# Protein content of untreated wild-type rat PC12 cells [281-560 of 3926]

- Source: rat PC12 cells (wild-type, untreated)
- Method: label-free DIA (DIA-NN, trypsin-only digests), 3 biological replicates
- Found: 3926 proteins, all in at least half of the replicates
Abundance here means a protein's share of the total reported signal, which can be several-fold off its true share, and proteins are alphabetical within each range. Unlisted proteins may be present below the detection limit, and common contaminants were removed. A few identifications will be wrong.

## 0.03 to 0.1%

| gene name | description |
| --- | --- |
| Aars1 | Alanine--tRNA ligase, cytoplasmic |
| Abhd14b | Putative protein-lysine deacylase ABHD14B |
| Abracl | Costars family protein ABRACL |
| Acat2 | Acetyl-CoA acetyltransferase, cytosolic |
| Acp1 | Low molecular weight phosphotyrosine protein phosphatase |
| Actbl2 | Actin, beta-like 2 |
| Actr1a | Alpha-centractin |
| Actr3 | Actin-related protein 3 |
| Adh5 | Alcohol dehydrogenase class-3 |
| Adrm1 | Proteasomal ubiquitin receptor ADRM1 |
| Adss2 | Adenylosuccinate synthetase isozyme 2 |
| Agap3 | ArfGAP with GTPase domain, ankyrin repeat and PH domain 3 |
| Ahcyl1 | Adenosylhomocysteinase-like 1 |
| Ahsa1 | Activator of 90 kDa heat shock protein ATPase homolog 1 |
| Aldh6a1 | Methylmalonate-semialdehyde/malonate-semialdehyde dehydrogenase [acylating], mitochondrial |
| Anxa7 | Annexin |
| Ap2b1 | AP-2 complex subunit beta |
| Apex1 | DNA repair nuclease/redox regulator APEX1 |
| Arf1 | ADP-ribosylation factor 1 |
| Arpc1a | Actin-related protein 2/3 complex subunit 1A |
| Arpc2 | Actin-related protein 2/3 complex subunit 2 |
| Arpc3 | Actin-related protein 2/3 complex subunit 3 |
| Atp1b1 | Sodium/potassium-transporting ATPase subunit beta-1 |
| Atp6v1d | V-type proton ATPase subunit D |
| Bag3 | BAG family molecular chaperone regulator 3 |
| Bola2l2 | BolA-like protein 2 |
| Cab39l | Calcium binding protein 39-like |
| Cacybp | Calcyclin-binding protein |
| Camk2d | Calcium/calmodulin-dependent protein kinase type II subunit delta |
| Cap1 | Adenylyl cyclase-associated protein 1 |
| Capn2 | Calpain-2 catalytic subunit |
| Capns1 | Calpain small subunit 1 |
| Capza1 | F-actin-capping protein subunit alpha-1 |
| Capzb | F-actin-capping protein subunit beta |
| Cct2 | T-complex protein 1 subunit beta |
| Cct3 | T-complex protein 1 subunit gamma |
| Cct4 | T-complex protein 1 subunit delta |
| Cct6a | Chaperonin containing TCP1 subunit 6A |
| Cct7 | T-complex protein 1 subunit eta |
| Cd9 | CD9 antigen |
| Cdc42 | Cell division control protein 42 homolog |
| Cdc42bpb | Serine/threonine-protein kinase MRCK beta |
| Cdv3 | Protein CDV3 homolog |
| Celf3 | CUGBP Elav-like family member 3 |
| Cfl2 | Cofilin 2 |
| Chmp4b | Charged multivesicular body protein 4B |
| Cltb | Clathrin light chain B |
| Cnbp | CCHC-type zinc finger nucleic acid binding protein |
| Cndp2 | Cytosolic non-specific dipeptidase |
| Copb1 | Coatomer subunit beta |
| Cops5 | COP9 signalosome complex subunit 5 |
| Copz2 | Coatomer subunit zeta |
| Cpq | Carboxypeptidase Q |
| Cstb | Cystatin-B |
| Ctps1 | CTP synthase |
| Ctsa | Carboxypeptidase |
| Cul4a | Cullin-4A |
| Cul9 | Cullin-9 |
| Dars1 | Aspartate--tRNA ligase, cytoplasmic |
| Dazap1 | DAZ-associated protein 1 |
| Dctn2 | Dynactin subunit 2 |
| Ddb1 | Damage-specific DNA binding protein 1 |
| Ddx46 | Probable ATP-dependent RNA helicase DDX46 |
| Dhfr | Dihydrofolate reductase |
| Dhx15 | RNA helicase |
| Dnm2 | Dynamin-2 |
| Dpp7 | Dipeptidyl peptidase 2 |
| Dynlrb1 | Dynein light chain roadblock-type 1 |
| Edc4 | Enhancer of mRNA-decapping protein 4 |
| Eif3a | Eukaryotic translation initiation factor 3 subunit A |
| Eif3b | Eukaryotic translation initiation factor 3 subunit B |
| Eif3h | Eukaryotic translation initiation factor 3 subunit H |
| Eif4a2 | Eukaryotic initiation factor 4A-II |
| Eif4b | Eukaryotic translation initiation factor 4B |
| Elob | Elongin B |
| Enah | Protein enabled homolog |
| Eprs1 | Bifunctional glutamate/proline--tRNA ligase |
| Esd | S-formylglutathione hydrolase |
| Ewsr1 | RNA-binding protein EWS |
| Ezr | Ezrin |
| Fau | Small ribosomal subunit protein eS30 |
| Fdps | Farnesyl pyrophosphate synthase |
| Fkbp3 | peptidylprolyl isomerase |
| Fkbp4 | Peptidyl-prolyl cis-trans isomerase FKBP4 |
| Flna | Filamin A |
| Fscn1 | Fascin |
| Fus | Fus RNA binding protein |
| G3bp1 | Ras GTPase-activating protein-binding protein 1 |
| G6pdx | Glucose-6-phosphate 1-dehydrogenase |
| Gart | Trifunctional purine biosynthetic protein adenosine-3 |
| Gbe1 | 1,4-alpha-glucan branching enzyme |
| Gclm | Glutamate--cysteine ligase regulatory subunit |
| Gdi2 | Rab GDP dissociation inhibitor beta |
| Glrx3 | Glutaredoxin-3 |
| Gmps | GMP synthase [glutamine-hydrolyzing] |
| Gnas | Guanine nucleotide-binding protein G(s) subunit alpha isoforms XLas |
| Got2 | Aspartate aminotransferase, mitochondrial |
| Grhpr | Glyoxylate reductase/hydroxypyruvate reductase |
| Grn | Granulin precursor |
| Gsr | Glutathione reductase |
| Gsta4 | Glutathione S-transferase alpha-4 |
| Gstm5 | Glutathione S-transferase Mu 5 |
| H1f2 | H1.2 linker histone, cluster member |
| H4c2 | Histone H4 |
| Hars1 | Histidine--tRNA ligase, cytoplasmic |
| Hcfc1 | Host cell factor 1 |
| Hdgf | Hepatoma-derived growth factor |
| Hdgfl2 | Hepatoma-derived growth factor-related protein 2 |
| Hnrnpa1 | Heterogeneous nuclear ribonucleoprotein A1 |
| Hnrnpab | Heterogeneous nuclear ribonucleoprotein A/B |
| Hnrnpd | Heterogeneous nuclear ribonucleoprotein D0 |
| Hnrnpf | Heterogeneous nuclear ribonucleoprotein F |
| Hnrnph1 | Heterogeneous nuclear ribonucleoprotein H2 |
| Hnrnpu | Heterogeneous nuclear ribonucleoprotein U |
| Hspa4l | Heat shock 70 kDa protein 4L |
| Hspb1 | Heat shock protein beta-1 |
| Hspb8 | Heat shock protein beta-8 |
| Iars1 | Isoleucine--tRNA ligase, cytoplasmic |
| Ide | Insulin-degrading enzyme |
| Impa1 | Inositol-1-monophosphatase |
| Impdh2 | Inosine-5'-monophosphate dehydrogenase 2 |
| Ipo7 | Importin 7 |
| Isoc1 | Isochorismatase domain-containing protein 1 |
| Jpt2 | Jupiter microtubule associated homolog 2 |
| Kctd14 | Potassium channel tetramerization domain containing 14 |
| Kif5c | Kinesin heavy chain isoform 5C |
| Kpnb1 | Importin subunit beta-1 |
| Lap3 | Cytosol aminopeptidase |
| Lars1 | Leucine--tRNA ligase, cytoplasmic |
| LOC100360491 | 60S ribosomal protein L13 |
| LOC120096209 | glyceraldehyde-3-phosphate dehydrogenase (phosphorylating) |
| LOC120096281 | Heterogeneous nuclear ribonucleoprotein A3-like |
| Lsm7 | U6 snRNA-associated Sm-like protein LSm7 |
| Lta4h | Leukotriene A-4 hydrolase |
| Man2b1 | Alpha-mannosidase |
| Manf | Mesencephalic astrocyte-derived neurotrophic factor |
| Map4 | Microtubule-associated protein |
| Mapre1 | Microtubule-associated protein RP/EB family member 1 |
| Mapre3 | Microtubule-associated protein RP/EB family member 3 |
| Mars1 | Methionine--tRNA ligase, cytoplasmic |
| Mat2a | S-adenosylmethionine synthase isoform type-2 |
| Mbnl2 | Muscleblind-like splicing regulator 2 |
| Mcm2 | DNA replication licensing factor MCM2 |
| Mcm4 | DNA replication licensing factor MCM4 |
| Mcm6 | DNA replication licensing factor MCM6 |
| Mcm7 | DNA replication licensing factor MCM7 |
| Me1 | Malic enzyme |
| Mthfd1 | C-1-tetrahydrofolate synthase, cytoplasmic |
| Myg1 | MYG1 exonuclease |
| Myh10 | Myosin-10 |
| Myh9 | Myosin-9 |
| Myo5a | Myosin VA |
| Naga | Alpha-N-acetylgalactosaminidase |
| Nap1l4 | Nucleosome assembly protein 1-like 4 |
| Nars1 | Asparagine--tRNA ligase, cytoplasmic |
| Nasp | Nuclear autoantigenic sperm protein |
| Nedd4 | E3 ubiquitin-protein ligase |
| Nisch | Nischarin |
| Nme1 | Nucleoside diphosphate kinase A |
| Nmt1 | Glycylpeptide N-tetradecanoyltransferase 1 |
| Nrdc | Nardilysin |
| Nsfl1c | NSFL1 cofactor p47 |
| Nt5c | 5', 3'-nucleotidase, cytosolic |
| Nup93 | Nuclear pore complex protein Nup93 |
| Ola1 | Obg-like ATPase 1 |
| Pafah1b1 | Platelet-activating factor acetylhydrolase IB subunit alpha |
| Pafah1b3 | Platelet-activating factor acetylhydrolase IB subunit alpha1 |
| Pc | Pyruvate carboxylase, mitochondrial |
| Pcbd1 | Pterin-4-alpha-carbinolamine dehydratase |
| Pcbp2 | Poly(rC) binding protein 2 |
| Pcmt1 | Protein-L-isoaspartate(D-aspartate) O-methyltransferase |
| Pcna | Proliferating cell nuclear antigen |
| Pcnp | PEST proteolytic signal-containing nuclear protein |
| Pdcd5 | Programmed cell death protein 5 |
| Pdxdc1 | Pyridoxal-dependent decarboxylase domain-containing protein 1 |
| Pfas | Phosphoribosylformylglycinamidine synthase |
| Pfdn2 | Prefoldin subunit 2 |
| Pfkl | ATP-dependent 6-phosphofructokinase, liver type |
| Pgm2l1 | Phosphoglucomutase 2-like 1 |
| Pld3 | 5'-3' exonuclease PLD3 |
| Ppib | Peptidyl-prolyl cis-trans isomerase B |
| Ppp1r14bl1 | Protein phosphatase 1 regulatory subunit 14 |
| Prep | Prolyl endopeptidase |
| Prkar2a | cAMP-dependent protein kinase type II-alpha regulatory subunit |
| Prmt1 | Protein arginine N-methyltransferase 1 |
| Prps1 | Ribose-phosphate pyrophosphokinase 1 |
| Psma5 | Proteasome subunit alpha type |
| Psmb1 | Proteasome subunit beta |
| Psmb2 | Proteasome subunit beta type-2 |
| Psmb4 | Proteasome subunit beta type-4 |
| Psmb6 | Proteasome subunit beta type-6 |
| Psmc1 | 26S proteasome regulatory subunit 4 |
| Psmc2 | 26S proteasome regulatory subunit 7 |
| Psmc4 | 26S proteasome regulatory subunit 6B |
| Psmc6 | 26S proteasome regulatory subunit 10B |
| Psmd13 | 26S proteasome non-ATPase regulatory subunit 13 |
| Psmd14 | Proteasome (Prosome, macropain) 26S subunit, non-ATPase, 14 |
| Psmd2 | 26S proteasome non-ATPase regulatory subunit 2 |
| Psmd5 | 26S proteasome non-ATPase regulatory subunit 5 |
| Psmd8 | 26S proteasome non-ATPase regulatory subunit 8 |
| Psme1 | Proteasome activator complex subunit 1 |
| Psme2 | Proteasome activator complex subunit 2 |
| Ptbp1 | Polypyrimidine tract-binding protein 1 |
| Ptpa | Serine/threonine-protein phosphatase 2A activator |
| Rab14 | Ras-related protein Rab-14 |
| Rab1b | small monomeric GTPase |
| Rab21 | Ras-related protein Rab-21 |
| Rbbp7 | Histone-binding protein RBBP7 |
| Rnh1 | Ribonuclease inhibitor |
| Rnpep | Aminopeptidase B |
| Rpl10 | Large ribosomal subunit protein uL16 |
| Rpl10a | Large ribosomal subunit protein uL1 |
| Rpl11 | Large ribosomal subunit protein uL5 |
| Rpl13a | Large ribosomal subunit protein uL13 |
| Rpl14 | Large ribosomal subunit protein eL14 |
| Rpl15 | Large ribosomal subunit protein eL15 |
| Rpl17 | Large ribosomal subunit protein uL22 |
| Rpl18 | Large ribosomal subunit protein eL18 |
| Rpl26 | Ribosomal protein L26 |
| Rpl3 | Large ribosomal subunit protein uL3 |
| Rpl31 | Large ribosomal subunit protein eL31 |
| Rpl34 | Large ribosomal subunit protein eL34 |
| Rpl36 | 60S ribosomal protein L36 |
| Rpl4 | Large ribosomal subunit protein uL4 |
| Rpl5 | Large ribosomal subunit protein uL18 |
| Rpl7a | Large ribosomal subunit protein eL8 |
| Rplp0 | Large ribosomal subunit protein uL10 |
| Rps10 | Small ribosomal subunit protein eS10 |
| Rps11 | Small ribosomal subunit protein uS17 |
| Rps14 | Small ribosomal subunit protein uS11 |
| Rps15a | Small ribosomal subunit protein uS8 |
| Rps16 | Small ribosomal subunit protein uS9 |
| Rps17 | Small ribosomal subunit protein eS17 |
| Rps19 | Small ribosomal subunit protein eS19 |
| Rps2 | Small ribosomal subunit protein uS5 |
| Rps20 | Small ribosomal subunit protein uS10 |
| Rps21 | Small ribosomal subunit protein eS21 |
| Rps26 | Small ribosomal subunit protein eS26 |
| Rps3a | Small ribosomal subunit protein eS1 |
| Rps4x | Small ribosomal subunit protein eS4 |
| Rtcb | RNA-splicing ligase RtcB homolog |
| Ruvbl1 | RuvB-like 1 |
| Ruvbl2 | RuvB-like helicase |
| S100a13 | S100 calcium binding protein A13 |
| Sarnp | SAP domain-containing ribonucleoprotein |
| Sars1 | Serine--tRNA ligase, cytoplasmic |
| Serpinb6a | Serpin B6 |
| Sgsm3 | Small G protein signaling modulator 3 |
| Sgta | Small glutamine-rich tetratricopeptide repeat-containing protein alpha |
| Skic2 | SKI2 subunit of superkiller complex |
| Snx12 | Sorting nexin 12 |
| Snx3 | Sorting nexin-3 |
| Sod2 | Superoxide dismutase [Mn], mitochondrial |
| Spc24 | Kinetochore protein Spc24 |
| Sptbn1 | Spectrin beta chain |
| Srsf2 | Serine/arginine-rich splicing factor 2 |
| St13 | Hsc70-interacting protein |
| Sugt1 | Protein SGT1 homolog |
| Tars1 | threonine--tRNA ligase |
| Tbce | Tubulin-specific chaperone E |
| Tcp1 | T-complex protein 1 subunit alpha |
| Thop1 | Thimet oligopeptidase |
| Thtpa | Thiamine-triphosphatase |
| Tpd52 | Tumor protein D52 |
| Tpp1 | Tripeptidyl-peptidase 1 |
| Trmt1 | tRNA (guanine(26)-N(2))-dimethyltransferase |
| Tsn | Translin |
| Txndc17 | Thioredoxin domain-containing protein 17 |
| Txnrd1 | Thioredoxin reductase 1, cytoplasmic |
| Uba2 | SUMO-activating enzyme subunit 2 |
| Ube2m | Charged multivesicular body protein 2A |
| Ubxn1 | UBX domain-containing protein 1 |
| Uchl3 | Ubiquitin carboxyl-terminal hydrolase isozyme L3 |
| Vars1 | Valine--tRNA ligase |
| Vps26a | Vacuolar protein sorting-associated protein 26A |
| Vps4b | vesicle-fusing ATPase |
| Wdr1 | WD repeat-containing protein 1 |
| Xpo1 | Exportin-1 |
| Yars1 | Tyrosine--tRNA ligase |
| Zc3h4 | Zinc finger CCCH-type containing 4 |